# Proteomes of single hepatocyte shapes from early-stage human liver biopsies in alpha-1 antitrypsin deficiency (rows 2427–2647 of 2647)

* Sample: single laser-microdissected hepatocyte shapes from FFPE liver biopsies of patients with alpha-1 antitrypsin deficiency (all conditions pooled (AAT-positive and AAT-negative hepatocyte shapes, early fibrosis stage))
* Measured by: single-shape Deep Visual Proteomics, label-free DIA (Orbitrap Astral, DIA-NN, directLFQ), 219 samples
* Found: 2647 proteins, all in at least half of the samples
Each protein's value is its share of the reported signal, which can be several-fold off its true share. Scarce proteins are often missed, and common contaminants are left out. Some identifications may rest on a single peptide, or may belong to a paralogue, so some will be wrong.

VSNL1 (Visinin-like protein 1): 2.9 ppm, found in 117 of 219; NT5E (5'-nucleotidase): 2.8 ppm, found in 126 of 219; SART1 (U4/U6.U5 tri-snRNP-associated protein 1): 2.8 ppm, found in 117 of 219; MRPL38 (Large ribosomal subunit protein mL38): 2.8 ppm, found in 123 of 219; PTGFRN (Prostaglandin F2 receptor negative regulator): 2.8 ppm, found in 121 of 219; RUSF1 (RUS family member 1): 2.8 ppm, found in 157 of 219; ATG3 (Ubiquitin-like-conjugating enzyme ATG3): 2.8 ppm, found in 129 of 219; SCRN3 (Secernin-3): 2.8 ppm, found in 175 of 219; PRKCA (Protein kinase C alpha type): 2.8 ppm, found in 138 of 219; ABHD11 (sn-1-specific diacylglycerol lipase ABHD11): 2.8 ppm, found in 131 of 219; TMEM63A (Mechanosensitive cation channel TMEM63A): 2.8 ppm, found in 146 of 219; ACTR1B (Beta-centractin): 2.8 ppm, found in 139 of 219; LARP4 (La-related protein 4): 2.8 ppm, found in 122 of 219; NUP205 (Nuclear pore complex protein Nup205): 2.8 ppm, found in 138 of 219; SYNGR2 (Synaptogyrin-2): 2.7 ppm, found in 142 of 219; RAP2B (Ras-related protein Rap-2b): 2.7 ppm, found in 112 of 219; PANK4 (4'-phosphopantetheine phosphatase): 2.7 ppm, found in 129 of 219; PLS1 (Plastin-1): 2.7 ppm, found in 124 of 219; DHODH (Dihydroorotate dehydrogenase (quinone), mitochondrial): 2.7 ppm, found in 141 of 219; DHRS11 (Dehydrogenase/reductase SDR family member 11): 2.7 ppm, found in 111 of 219; MRPL39 (Large ribosomal subunit protein mL39): 2.7 ppm, found in 114 of 219; LARS2 (Leucine--tRNA ligase, mitochondrial): 2.7 ppm, found in 119 of 219; CSTF2T (Cleavage stimulation factor subunit 2 tau variant): 2.7 ppm, found in 119 of 219.
HNF4A (Hepatocyte nuclear factor 4-alpha): 2.7 ppm, found in 134 of 219; TSG101 (Tumor susceptibility gene 101 protein): 2.7 ppm, found in 142 of 219; GRB14 (Growth factor receptor-bound protein 14): 2.6 ppm, found in 161 of 219; ATP11C (Phospholipid-transporting ATPase IG): 2.6 ppm, found in 123 of 219; MRPL19 (Large ribosomal subunit protein bL19m): 2.6 ppm, found in 146 of 219; PAK2 (Serine/threonine-protein kinase PAK 2): 2.6 ppm, found in 133 of 219; HIP1 (Huntingtin-interacting protein 1): 2.6 ppm, found in 114 of 219; EXOC2 (Exocyst complex component 2): 2.6 ppm, found in 145 of 219; HMBS (Porphobilinogen deaminase): 2.6 ppm, found in 126 of 219; POLR2C (DNA-directed RNA polymerase II subunit RPB3): 2.6 ppm, found in 118 of 219; MCTS1 (Malignant T-cell-amplified sequence 1): 2.6 ppm, found in 120 of 219; HCK (Tyrosine-protein kinase HCK): 2.5 ppm, found in 130 of 219; AGK (Acylglycerol kinase, mitochondrial): 2.5 ppm, found in 133 of 219; ZC3H15 (Zinc finger CCCH domain-containing protein 15): 2.5 ppm, found in 112 of 219; PROS1 (Vitamin K-dependent protein S): 2.5 ppm, found in 123 of 219; HINT3 (Adenosine 5'-monophosphoramidase HINT3): 2.5 ppm, found in 131 of 219; MTCH1 (Mitochondrial carrier homolog 1): 2.5 ppm, found in 128 of 219; PYCARD (Apoptosis-associated speck-like protein containing a CARD): 2.5 ppm, found in 124 of 219; RBM42 (RNA-binding protein 42): 2.5 ppm, found in 138 of 219; TBCB (Tubulin-folding cofactor B): 2.5 ppm, found in 120 of 219; FCSK (L-fucose kinase): 2.5 ppm, found in 129 of 219; DDX56 (Probable ATP-dependent RNA helicase DDX56): 2.5 ppm, found in 126 of 219; ARHGAP17 (Rho GTPase-activating protein 17): 2.5 ppm, found in 126 of 219.
PLEKHA7 (Pleckstrin homology domain-containing family A member 7): 2.5 ppm, found in 127 of 219; NFKB1 (Nuclear factor NF-kappa-B p105 subunit): 2.5 ppm, found in 126 of 219; PPP4C (Serine/threonine-protein phosphatase 4 catalytic subunit): 2.5 ppm, found in 147 of 219; C19orf12 (Protein C19orf12): 2.5 ppm, found in 130 of 219; IRGQ (Immunity-related GTPase family Q protein): 2.5 ppm, found in 134 of 219; FHIP2A (FHF complex subunit HOOK interacting protein 2A): 2.4 ppm, found in 119 of 219; NT5C (5'(3')-deoxyribonucleotidase, cytosolic type): 2.4 ppm, found in 124 of 219; PBDC1 (Protein PBDC1): 2.4 ppm, found in 138 of 219; PFN2 (Profilin-2): 2.4 ppm, found in 116 of 219; SNRPB2 (U2 small nuclear ribonucleoprotein B''): 2.4 ppm, found in 114 of 219; MRPS22 (Small ribosomal subunit protein mS22): 2.4 ppm, found in 151 of 219; TCOF1 (Treacle protein): 2.4 ppm, found in 130 of 219; TPD52 (Tumor protein D52): 2.4 ppm, found in 140 of 219; PLOD1 (Procollagen-lysine,2-oxoglutarate 5-dioxygenase 1): 2.4 ppm, found in 126 of 219; CC2D1A (Coiled-coil and C2 domain-containing protein 1A): 2.4 ppm, found in 135 of 219; TIMM50 (Mitochondrial import inner membrane translocase subunit TIM50): 2.4 ppm, found in 178 of 219; ABCB8 (Mitochondrial potassium channel ATP-binding subunit): 2.4 ppm, found in 142 of 219; TBC1D15 (TBC1 domain family member 15): 2.4 ppm, found in 161 of 219; HCFC1 (Host cell factor 1): 2.4 ppm, found in 123 of 219; PALS2 (Protein PALS2): 2.4 ppm, found in 139 of 219; STX4 (Syntaxin-4): 2.3 ppm, found in 116 of 219; WDR44 (WD repeat-containing protein 44): 2.3 ppm, found in 140 of 219; ITCH (E3 ubiquitin-protein ligase Itchy homolog): 2.3 ppm, found in 112 of 219.
IFI35 (Interferon-induced 35 kDa protein): 2.3 ppm, found in 141 of 219; TJP3 (Tight junction protein ZO-3): 2.3 ppm, found in 124 of 219; NOC2L (Nucleolar complex protein 2 homolog): 2.3 ppm, found in 113 of 219; DUSP23 (Dual specificity protein phosphatase 23): 2.3 ppm, found in 122 of 219; ETFRF1 (Electron transfer flavoprotein regulatory factor 1): 2.3 ppm, found in 123 of 219; RHOT1 (Mitochondrial Rho GTPase 1): 2.3 ppm, found in 137 of 219; DCTN3 (Dynactin subunit 3): 2.2 ppm, found in 135 of 219; ACSL3 (Fatty acid CoA ligase Acsl3): 2.2 ppm, found in 133 of 219; DHRSX (Polyprenol dehydrogenase): 2.2 ppm, found in 118 of 219; PDHX (Pyruvate dehydrogenase protein X component, mitochondrial): 2.2 ppm, found in 121 of 219; SMC3 (Structural maintenance of chromosomes protein 3): 2.2 ppm, found in 117 of 219; PAFAH1B3 (Platelet-activating factor acetylhydrolase IB subunit alpha1): 2.2 ppm, found in 174 of 219; TMEM135 (Transmembrane protein 135): 2.2 ppm, found in 124 of 219; CAMSAP3 (Calmodulin-regulated spectrin-associated protein 3): 2.2 ppm, found in 114 of 219; DFFA (DNA fragmentation factor subunit alpha): 2.2 ppm, found in 124 of 219; USE1 (Vesicle transport protein USE1): 2.2 ppm, found in 118 of 219; MCUR1 (Mitochondrial calcium uniporter regulator 1): 2.1 ppm, found in 131 of 219; STK24 (Serine/threonine-protein kinase 24): 2.1 ppm, found in 111 of 219; ALPL (Alkaline phosphatase, tissue-nonspecific isozyme): 2.1 ppm, found in 116 of 219; STX8 (Syntaxin-8): 2.1 ppm, found in 126 of 219; PRPF3 (U4/U6 small nuclear ribonucleoprotein Prp3): 2.1 ppm, found in 113 of 219; EMC8 (ER membrane protein complex subunit 8): 2.1 ppm, found in 114 of 219; GTPBP4 (GTP-binding protein 4): 2.1 ppm, found in 121 of 219.
MRPL45 (Large ribosomal subunit protein mL45): 2.1 ppm, found in 127 of 219; TRA2A (Transformer-2 protein homolog alpha): 2.1 ppm, found in 127 of 219; IGKV2-28/IGKV2D-28 (Immunoglobulin kappa variable 2-28): 2 ppm, found in 119 of 219; TP53RK (EKC/KEOPS complex subunit TP53RK): 2 ppm, found in 113 of 219; TMUB1 (Transmembrane and ubiquitin-like domain-containing protein 1): 2 ppm, found in 158 of 219; MTSS1 (Protein MTSS 1): 2 ppm, found in 135 of 219; MRPS7 (Small ribosomal subunit protein uS7m): 2 ppm, found in 137 of 219; MOB1B/MOB1A (MOB kinase activator 1B): 2 ppm, found in 147 of 219; RBM12B (RNA-binding protein 12B): 2 ppm, found in 124 of 219; ARFGEF2 (Brefeldin A-inhibited guanine nucleotide-exchange protein 2): 2 ppm, found in 125 of 219; MIOS (GATOR2 complex protein MIOS): 2 ppm, found in 142 of 219; TOP1 (DNA topoisomerase 1): 1.9 ppm, found in 120 of 219; GOLGA5 (Golgin subfamily A member 5): 1.9 ppm, found in 121 of 219; SNX27 (Sorting nexin-27): 1.9 ppm, found in 127 of 219; RAB27A (Ras-related protein Rab-27A): 1.9 ppm, found in 113 of 219; MON2 (Protein MON2 homolog): 1.9 ppm, found in 171 of 219; PEA15 (Astrocytic phosphoprotein PEA-15): 1.9 ppm, found in 111 of 219; WASL (Actin nucleation-promoting factor WASL): 1.9 ppm, found in 138 of 219; NUP35 (Nucleoporin NUP35): 1.8 ppm, found in 123 of 219; HBS1L (HBS1-like protein): 1.8 ppm, found in 128 of 219; ARHGEF12 (Rho guanine nucleotide exchange factor 12): 1.8 ppm, found in 141 of 219; REPS2 (RalBP1-associated Eps domain-containing protein 2): 1.8 ppm, found in 128 of 219; LARP7 (La-related protein 7): 1.8 ppm, found in 113 of 219.
RABGGTB (Geranylgeranyl transferase type-2 subunit beta): 1.8 ppm, found in 157 of 219; MMS19 (MMS19 nucleotide excision repair protein homolog): 1.8 ppm, found in 135 of 219; CUL2 (Cullin-2): 1.8 ppm, found in 130 of 219; GYG1 (Glycogenin-1): 1.7 ppm, found in 130 of 219; DRG2 (Developmentally-regulated GTP-binding protein 2): 1.7 ppm, found in 128 of 219; CCDC90B (Coiled-coil domain-containing protein 90B, mitochondrial): 1.7 ppm, found in 115 of 219; RER1 (Protein RER1): 1.7 ppm, found in 113 of 219; MAPK14 (Mitogen-activated protein kinase 14): 1.7 ppm, found in 139 of 219; SLC26A1 (Sulfate anion transporter 1): 1.7 ppm, found in 122 of 219; NCK1 (SH2/SH3 adapter protein NCK1): 1.7 ppm, found in 138 of 219; SYNE3 (Nesprin-3): 1.7 ppm, found in 122 of 219; IGFALS (Insulin-like growth factor-binding protein complex acid labile subunit): 1.7 ppm, found in 111 of 219; TOR1B (Torsin-1B): 1.7 ppm, found in 124 of 219; DHX30 (ATP-dependent RNA helicase DHX30): 1.7 ppm, found in 119 of 219; POLR2B (DNA-directed RNA polymerase II subunit RPB2): 1.7 ppm, found in 122 of 219; WDR18 (WD repeat-containing protein 18): 1.7 ppm, found in 110 of 219; SUMF1 (Formylglycine-generating enzyme): 1.6 ppm, found in 117 of 219; PCNP (PEST proteolytic signal-containing nuclear protein): 1.6 ppm, found in 127 of 219; PPP1R12A (Protein phosphatase 1 regulatory subunit 12A): 1.6 ppm, found in 140 of 219; HSPH1 (Heat shock protein 105 kDa): 1.6 ppm, found in 112 of 219; RAI14 (Ankycorbin): 1.6 ppm, found in 119 of 219; XPOT (Exportin-T): 1.6 ppm, found in 124 of 219; MAP1S (Microtubule-associated protein 1S): 1.6 ppm, found in 141 of 219.
LIMA1 (LIM domain and actin-binding protein 1): 1.6 ppm, found in 121 of 219; NDUFAF7 (Protein arginine methyltransferase NDUFAF7, mitochondrial): 1.6 ppm, found in 112 of 219; PTK2 (Focal adhesion kinase 1): 1.5 ppm, found in 129 of 219; MRPS26 (Small ribosomal subunit protein mS26): 1.5 ppm, found in 112 of 219; AGFG2 (Arf-GAP domain and FG repeat-containing protein 2): 1.5 ppm, found in 132 of 219; FCGRT (IgG receptor FcRn large subunit p51): 1.5 ppm, found in 129 of 219; RNF14 (E3 ubiquitin-protein ligase RNF14): 1.5 ppm, found in 134 of 219; PEX5 (Peroxisomal targeting signal 1 receptor): 1.5 ppm, found in 144 of 219; FYCO1 (FYVE and coiled-coil domain-containing protein 1): 1.5 ppm, found in 129 of 219; TAB1 (TGF-beta-activated kinase 1 and MAP3K7-binding protein 1): 1.5 ppm, found in 115 of 219; PDCD11 (Protein RRP5 homolog): 1.5 ppm, found in 117 of 219; LSM2 (U6 snRNA-associated Sm-like protein LSm2): 1.5 ppm, found in 120 of 219; PRRC2C (Protein PRRC2C): 1.5 ppm, found in 124 of 219; PPM1B (Protein phosphatase 1B): 1.5 ppm, found in 134 of 219; EPB41L5 (Band 4.1-like protein 5): 1.5 ppm, found in 112 of 219; PUS1 (Pseudouridylate synthase 1 homolog): 1.4 ppm, found in 127 of 219; SIRT2 (NAD-dependent protein deacetylase sirtuin-2): 1.4 ppm, found in 128 of 219; ELOB (Elongin-B): 1.4 ppm, found in 121 of 219; EXOC4 (Exocyst complex component 4): 1.4 ppm, found in 112 of 219; NUP153 (Nuclear pore complex protein Nup153): 1.4 ppm, found in 118 of 219; AARSD1 (Alanyl-tRNA editing protein Aarsd1): 1.4 ppm, found in 135 of 219; MTOR (Serine/threonine-protein kinase mTOR): 1.4 ppm, found in 123 of 219; CIAO3 (Cytosolic iron-sulfur assembly component 3): 1.4 ppm, found in 139 of 219.
PKP4 (Plakophilin-4): 1.4 ppm, found in 122 of 219; PGP (Glycerol-3-phosphate phosphatase): 1.4 ppm, found in 115 of 219; CNN2 (Calponin-2): 1.4 ppm, found in 111 of 219; NEDD4L (E3 ubiquitin-protein ligase NEDD4-like): 1.4 ppm, found in 116 of 219; ABCB6 (ATP-binding cassette sub-family B member 6): 1.3 ppm, found in 112 of 219; CASK (Peripheral plasma membrane protein CASK): 1.3 ppm, found in 115 of 219; NUP107 (Nuclear pore complex protein Nup107): 1.3 ppm, found in 121 of 219; PRPF4 (U4/U6 small nuclear ribonucleoprotein Prp4): 1.3 ppm, found in 111 of 219; ALG11 (GDP-Man:Man(3)GlcNAc(2)-PP-Dol alpha-1,2-mannosyltransferase): 1.3 ppm, found in 111 of 219; RPP30 (Ribonuclease P protein subunit p30): 1.3 ppm, found in 115 of 219; F5 (Coagulation factor V): 1.3 ppm, found in 112 of 219; ATL2 (Atlastin-2): 1.3 ppm, found in 110 of 219; DCTN4 (Dynactin subunit 4): 1.2 ppm, found in 120 of 219; MRPL21 (Large ribosomal subunit protein bL21m): 1.2 ppm, found in 141 of 219; GBF1 (Golgi-specific brefeldin A-resistance guanine nucleotide exchange factor 1): 1.2 ppm, found in 110 of 219; SPG7 (Mitochondrial inner membrane m-AAA protease component paraplegin): 1.2 ppm, found in 113 of 219; NUP88 (Nuclear pore complex protein Nup88): 1.2 ppm, found in 117 of 219; CARM1 (Histone-arginine methyltransferase CARM1): 1.2 ppm, found in 117 of 219; CPD (Carboxypeptidase D): 1.2 ppm, found in 110 of 219; DNAJC13 (DnaJ homolog subfamily C member 13): 1.2 ppm, found in 126 of 219; EML3 (Echinoderm microtubule-associated protein-like 3): 1.2 ppm, found in 112 of 219; CDK11B (Cyclin-dependent kinase 11B): 1.2 ppm, found in 113 of 219; TFRC (Transferrin receptor protein 1): 1.2 ppm, found in 117 of 219.
SNX17 (Sorting nexin-17): 1.1 ppm, found in 117 of 219; CTPS2 (CTP synthase 2): 1.1 ppm, found in 116 of 219; GOLT1B (Vesicle transport protein GOT1B): 1.1 ppm, found in 115 of 219; ATXN2L (Ataxin-2-like protein): 1.1 ppm, found in 115 of 219; ERBIN (Erbin): 1.1 ppm, found in 157 of 219; CYP2A13 (Cytochrome P450 2A13): 1.1 ppm, found in 116 of 219; MYO7A (Unconventional myosin-VIIa): 1.1 ppm, found in 125 of 219; ELP3 (Elongator complex protein 3): 1.1 ppm, found in 129 of 219; VPS35L (VPS35 endosomal protein-sorting factor-like): 1.1 ppm, found in 110 of 219; PDK2 ([Pyruvate dehydrogenase (acetyl-transferring)] kinase isozyme 2, mitochondrial): 1 ppm, found in 115 of 219; TMLHE (Trimethyllysine dioxygenase, mitochondrial): 1 ppm, found in 127 of 219; MYD88 (Myeloid differentiation primary response protein MyD88): 0.99 ppm, found in 118 of 219; ARHGEF7 (Rho guanine nucleotide exchange factor 7): 0.98 ppm, found in 112 of 219; ERO1B (ERO1-like protein beta): 0.95 ppm, found in 120 of 219; CCDC168 (Leucine-rich repeat transmembrane protein CCDC168): 0.93 ppm, found in 119 of 219; BRIX1 (Ribosome biogenesis protein BRX1 homolog): 0.91 ppm, found in 110 of 219; LYRM4 (LYR motif-containing protein 4): 0.91 ppm, found in 117 of 219; OSBPL9 (Oxysterol-binding protein-related protein 9): 0.9 ppm, found in 137 of 219; PEX1 (Peroxisomal ATPase PEX1): 0.9 ppm, found in 117 of 219; CERT1 (Ceramide transfer protein): 0.86 ppm, found in 120 of 219; WNK1 (Serine/threonine-protein kinase WNK1): 0.86 ppm, found in 113 of 219; MRPS17 (Small ribosomal subunit protein uS17m): 0.85 ppm, found in 111 of 219; PGGT1B (Geranylgeranyl transferase type-1 subunit beta): 0.84 ppm, found in 111 of 219.
RABEP1 (Rab GTPase-binding effector protein 1): 0.83 ppm, found in 115 of 219; USP24 (Ubiquitin carboxyl-terminal hydrolase 24): 0.82 ppm, found in 112 of 219; NEK7 (Serine/threonine-protein kinase Nek7): 0.81 ppm, found in 110 of 219; RTCA (RNA 3'-terminal phosphate cyclase): 0.8 ppm, found in 115 of 219; SPHK2 (Sphingosine kinase 2): 0.8 ppm, found in 128 of 219; NELFB (Negative elongation factor B): 0.75 ppm, found in 112 of 219; DHX29 (ATP-dependent RNA helicase DHX29): 0.71 ppm, found in 128 of 219; SELENOS (Selenoprotein S): 0.68 ppm, found in 114 of 219; EMC4 (ER membrane protein complex subunit 4): 0.64 ppm, found in 120 of 219; TRIP6 (Thyroid receptor-interacting protein 6): 0.61 ppm, found in 110 of 219; RAB13 (Ras-related protein Rab-13): 0.56 ppm, found in 112 of 219; LGALS8 (Galectin-8): 0.56 ppm, found in 114 of 219; RWDD1 (RWD domain-containing protein 1): 0.52 ppm, found in 112 of 219; PPME1 (Protein phosphatase methylesterase 1): 0.3 ppm, found in 120 of 219.